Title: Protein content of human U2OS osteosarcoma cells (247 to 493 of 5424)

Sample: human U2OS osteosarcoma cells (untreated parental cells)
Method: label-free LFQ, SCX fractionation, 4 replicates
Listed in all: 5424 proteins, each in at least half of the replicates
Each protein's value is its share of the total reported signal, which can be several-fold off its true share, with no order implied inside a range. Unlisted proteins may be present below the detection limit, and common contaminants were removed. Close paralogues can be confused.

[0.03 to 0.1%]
ACTR1A – Alpha-centractin
AHNAK2 – Protein AHNAK2
AHSA1 – Activator of 90 kDa heat shock protein ATPase homolog 1
AKAP12 – A-kinase anchor protein 12
AP2B1 – AP-2 complex subunit beta
APEX1 – DNA repair nuclease/redox regulator APEX1
ASNS – Asparagine synthetase [glutamine-hydrolyzing]
ATIC – Bifunctional purine biosynthesis protein ATIC
BANF1 – Barrier-to-autointegration factor
BTF3 – Transcription factor BTF3
CACYBP – Calcyclin-binding protein
CAD – Multifunctional protein CAD
CALD1 – Caldesmon
CAND1 – Cullin-associated NEDD8-dissociated protein 1
CAPRIN1 – Caprin-1
CAPZB – F-actin-capping protein subunit beta
CAV1 – Caveolin-1
CAVIN1 – Caveolae-associated protein 1
CBX3 – Chromobox protein homolog 3
CCAR2 – Cell cycle and apoptosis regulator protein 2
CDC37 – Hsp90 co-chaperone Cdc37
CDK1 – Cyclin-dependent kinase 1
CHD4 – Chromodomain-helicase-DNA-binding protein 4
CHORDC1 – Cysteine and histidine-rich domain-containing protein 1
CKAP4 – Cytoskeleton-associated protein 4
CLIC4 – Chloride intracellular channel protein 4
CNDP2 – Cytosolic non-specific dipeptidase
CNN3 – Calponin-3
COPA – Coatomer subunit alpha
CS – Citrate synthase, mitochondrial
CSDE1 – Cold shock domain-containing protein E1
CTNNA1 – Catenin alpha-1
CTPS1 – CTP synthase 1
CTTN – Src substrate cortactin
DARS1 – Aspartate--tRNA ligase, cytoplasmic
DBN1 – Drebrin
DCTN1 – Dynactin subunit 1
DDB1 – DNA damage-binding protein 1
DDX1 – ATP-dependent RNA helicase DDX1
DDX11L8/DDX11/DDX12P – Putative ATP-dependent DNA helicase DDX11-like protein 8
DDX19A – ATP-dependent RNA helicase DDX19A
DDX39A – ATP-dependent RNA helicase DDX39A
DDX3X/DDX3Y – ATP-dependent RNA helicase DDX3X
DDX5 – Probable ATP-dependent RNA helicase DDX5
DHX15 – ATP-dependent RNA helicase DHX15
DNM1L – Dynamin-1-like protein
DPYSL2 – Dihydropyrimidinase-related protein 2
DPYSL3 – Dihydropyrimidinase-related protein 3
EEF1B2 – Elongation factor 1-beta
EFTUD2 – 116 kDa U5 small nuclear ribonucleoprotein component
EIF2S2 – Eukaryotic translation initiation factor 2 subunit 2
EIF2S3/EIF2S3B – Eukaryotic translation initiation factor 2 subunit 3
EIF3A – Eukaryotic translation initiation factor 3 subunit A
EIF3B – Eukaryotic translation initiation factor 3 subunit B
EIF3C/EIF3CL – Eukaryotic translation initiation factor 3 subunit C
EIF3E – Eukaryotic translation initiation factor 3 subunit E
EIF3H – Eukaryotic translation initiation factor 3 subunit H
EIF3J – Eukaryotic translation initiation factor 3 subunit J
EIF4B – Eukaryotic translation initiation factor 4B
EIF4G2 – Eukaryotic translation initiation factor 4 gamma 2
EIF4H – Eukaryotic translation initiation factor 4H
EIF5B – Eukaryotic translation initiation factor 5B
ENO2 – Gamma-enolase
EPB41L2 – Band 4.1-like protein 2
EPB41L3 – Band 4.1-like protein 3
ERH – Enhancer of rudimentary homolog
ERP29 – Endoplasmic reticulum resident protein 29
ESYT1 – Extended synaptotagmin-1
FEN1 – Flap endonuclease 1
FH – Fumarate hydratase, mitochondrial
FKBP3 – Peptidyl-prolyl cis-trans isomerase FKBP3
FTSJ3 – pre-rRNA 2'-O-ribose RNA methyltransferase FTSJ3
FUBP1 – Far upstream element-binding protein 1
GANAB – Neutral alpha-glucosidase AB
GARS1 – Glycine--tRNA ligase
GCN1 – Stalled ribosome sensor GCN1
GMPS – GMP synthase [glutamine-hydrolyzing]
GNB2 – Guanine nucleotide-binding protein G(I)/G(S)/G(T) subunit beta-2
GOT1 – Aspartate aminotransferase, cytoplasmic
GOT2 – Aspartate aminotransferase, mitochondrial
H1-10 – Histone H1.10
H2AZ2/H2AZ1 – Histone H2A.V
H2BC21/H2BC11/H2BC3/… – Histone H2B type 2-E
HADHB – Trifunctional enzyme subunit beta, mitochondrial
HDGF – Hepatoma-derived growth factor
HDLBP – Vigilin
HK1 – Hexokinase-1
HMGA1 – High mobility group protein HMG-I/HMG-Y
HMGB1/HMGB1P1 – High mobility group protein B1
HMGCS1 – Hydroxymethylglutaryl-CoA synthase, cytoplasmic
HNRNPD – Heterogeneous nuclear ribonucleoprotein D0
HNRNPDL – Heterogeneous nuclear ribonucleoprotein D-like
HNRNPF – Heterogeneous nuclear ribonucleoprotein F
HNRNPH3 – Heterogeneous nuclear ribonucleoprotein H3
HNRNPL – Heterogeneous nuclear ribonucleoprotein L
HUWE1 – E3 ubiquitin-protein ligase HUWE1
IARS1 – Isoleucine--tRNA ligase, cytoplasmic
IL18 – Interleukin-18
ILF2 – Interleukin enhancer-binding factor 2
ILF3 – Interleukin enhancer-binding factor 3
IMMT – MICOS complex subunit MIC60
IPO5 – Importin-5
IPO7 – Importin-7
IPO9 – Importin-9
KARS1 – Lysine--tRNA ligase
KHDRBS1 – KH domain-containing, RNA-binding, signal transduction-associated protein 1
KHSRP – Far upstream element-binding protein 2
KIF5B – Kinesin-1 heavy chain
LARS1 – Leucine--tRNA ligase, cytoplasmic
LMNB2 – Lamin-B2
LRRC59 – Leucine-rich repeat-containing protein 59
MACF1 – Microtubule-actin cross-linking factor 1, isoforms 1/2/3/4/5
MAGED2 – Melanoma-associated antigen D2
MAPRE1 – Microtubule-associated protein RP/EB family member 1
MATR3 – Matrin-3
MCM2 – DNA replication licensing factor MCM2
MCM4 – DNA replication licensing factor MCM4
MCM6 – DNA replication licensing factor MCM6
MCM7 – DNA replication licensing factor MCM7
MKI67 – Proliferation marker protein Ki-67
MSH2 – DNA mismatch repair protein Msh2
MSH6 – DNA mismatch repair protein Msh6
MTHFD1L – Monofunctional C1-tetrahydrofolate synthase, mitochondrial
MVP – Major vault protein
MYH10 – Myosin-10
MYL12B – Myosin regulatory light chain 12B
MYO1C – Unconventional myosin-Ic
NAP1L4 – Nucleosome assembly protein 1-like 4
NME1 – Nucleoside diphosphate kinase A
NOLC1 – Nucleolar and coiled-body phosphoprotein 1
NOP2 – 28S rRNA (cytosine(4447)-C(5))-methyltransferase
NPEPPS – Puromycin-sensitive aminopeptidase
NSFL1C – NSFL1 cofactor p47
NUMA1 – Nuclear mitotic apparatus protein 1
PCBP2 – Poly(rC)-binding protein 2
PCNA – Proliferating cell nuclear antigen
PDCD6IP – Programmed cell death 6-interacting protein
PEBP1 – Phosphatidylethanolamine-binding protein 1
PGD – 6-phosphogluconate dehydrogenase, decarboxylating
PGRMC1 – Membrane-associated progesterone receptor component 1
PLIN3 – Perilipin-3
PPM1G – Protein phosphatase 1G
PPME1 – Protein phosphatase methylesterase 1
PPP1CB – Serine/threonine-protein phosphatase PP1-beta catalytic subunit
PPP2R1A – Serine/threonine-protein phosphatase 2A 65 kDa regulatory subunit A alpha isoform
PRDX3 – Thioredoxin-dependent peroxide reductase, mitochondrial
PRKCSH – Glucosidase 2 subunit beta
PRMT1 – Protein arginine N-methyltransferase 1
PRPF8 – Pre-mRNA-processing-splicing factor 8
PSMA1 – Proteasome subunit alpha type-1
PSMA2 – Proteasome subunit alpha type-2
PSMA5 – Proteasome subunit alpha type-5
PSMA7 – Proteasome subunit alpha type-7
PSMC1 – 26S proteasome regulatory subunit 4
PSMC2 – 26S proteasome regulatory subunit 7
PSMC3 – 26S proteasome regulatory subunit 6A
PSMC4 – 26S proteasome regulatory subunit 6B
PSMC5 – 26S proteasome regulatory subunit 8
PSMC6 – 26S proteasome regulatory subunit 10B
PSMD1 – 26S proteasome non-ATPase regulatory subunit 1
PSMD11 – 26S proteasome non-ATPase regulatory subunit 11
PSMD3 – 26S proteasome non-ATPase regulatory subunit 3
PTMS – Parathymosin
QARS1 – Glutamine--tRNA ligase
RAB11B – Ras-related protein Rab-11B
RANBP2 – E3 SUMO-protein ligase RanBP2
RANGAP1 – Ran GTPase-activating protein 1
RARS1 – Arginine--tRNA ligase, cytoplasmic
RBBP4 – Histone-binding protein RBBP4
RBMX – RNA-binding motif protein, X chromosome
RCN1 – Reticulocalbin-1
RPL10A – Large ribosomal subunit protein uL1
RPL11 – Large ribosomal subunit protein uL5
RPL12 – Large ribosomal subunit protein uL11
RPL15 – Large ribosomal subunit protein eL15
RPL17 – Large ribosomal subunit protein uL22
RPL19 – Large ribosomal subunit protein eL19
RPL22 – Large ribosomal subunit protein eL22
RPL26 – Large ribosomal subunit protein uL24
RPL27 – Large ribosomal subunit protein eL27
RPL27A – Large ribosomal subunit protein uL15
RPL35A – Large ribosomal subunit protein eL33
RPL5 – Large ribosomal subunit protein uL18
RPL9 – Large ribosomal subunit protein uL6
RPN2 – Dolichyl-diphosphooligosaccharide--protein glycosyltransferase subunit 2
RPS12 – Small ribosomal subunit protein eS12
RPS15 – Small ribosomal subunit protein uS19
RPS16 – Small ribosomal subunit protein uS9
RPS17 – Small ribosomal subunit protein eS17
RPS20 – Small ribosomal subunit protein uS10
RPS21 – Small ribosomal subunit protein eS21
RPS24 – Small ribosomal subunit protein eS24
RPS25 – Small ribosomal subunit protein eS25
RPS26/RPS26P11 – Small ribosomal subunit protein eS26
RRBP1 – Ribosome-binding protein 1
RTCB – RNA-splicing ligase RtcB homolog
RTN4 – Reticulon-4
RUVBL2 – RuvB-like 2
S100A10 – Protein S100-A10
S100A11 – Protein S100-A11
SAE1 – SUMO-activating enzyme subunit 1
SAFB – Scaffold attachment factor B1
SEPTIN2 – Septin-2
SEPTIN9 – Septin-9
SF3A1 – Splicing factor 3A subunit 1
SF3B1 – Splicing factor 3B subunit 1
SF3B2 – Splicing factor 3B subunit 2
SF3B3 – Splicing factor 3B subunit 3
SHMT2 – Serine hydroxymethyltransferase, mitochondrial
SMC1A – Structural maintenance of chromosomes protein 1A
SMC2 – Structural maintenance of chromosomes protein 2
SMC3 – Structural maintenance of chromosomes protein 3
SMC4 – Structural maintenance of chromosomes protein 4
SNRPD2 – Small nuclear ribonucleoprotein Sm D2
SNRPD3 – Small nuclear ribonucleoprotein Sm D3
SNRPE – Small nuclear ribonucleoprotein E
SRP72 – Signal recognition particle subunit SRP72
SRRT – Serrate RNA effector molecule homolog
SRSF2 – Serine/arginine-rich splicing factor 2
SRSF3 – Serine/arginine-rich splicing factor 3
SSB – Lupus La protein
SSRP1 – FACT complex subunit SSRP1
ST13/ST13P5 – Hsc70-interacting protein
STOML2 – Stomatin-like protein 2, mitochondrial
STRAP – Serine-threonine kinase receptor-associated protein
SUGT1 – Protein SGT1 homolog
SYNCRIP – Heterogeneous nuclear ribonucleoprotein Q
TAGLN – Transgelin
TARS1 – Threonine--tRNA ligase 1, cytoplasmic
TCOF1 – Treacle protein
TGM2 – Protein-glutamine gamma-glutamyltransferase 2
TOP2A – DNA topoisomerase 2-alpha
TPM2 – Tropomyosin beta chain
TPR – Nucleoprotein TPR
TRAP1 – Heat shock protein 75 kDa, mitochondrial
TSNAX – Translin-associated protein X
TUBA3E – Tubulin alpha-3E chain
TYMS – Thymidylate synthase
UBE2K – Ubiquitin-conjugating enzyme E2 K
UBE2V1 – Ubiquitin-conjugating enzyme E2 variant 1
USP14 – Ubiquitin carboxyl-terminal hydrolase 14
VARS1 – Valine--tRNA ligase
VDAC2 – Non-selective voltage-gated ion channel VDAC2
XPO1 – Exportin-1
YARS1 – Tyrosine--tRNA ligase, cytoplasmic
YWHAG – 14-3-3 protein gamma
YWHAH – 14-3-3 protein eta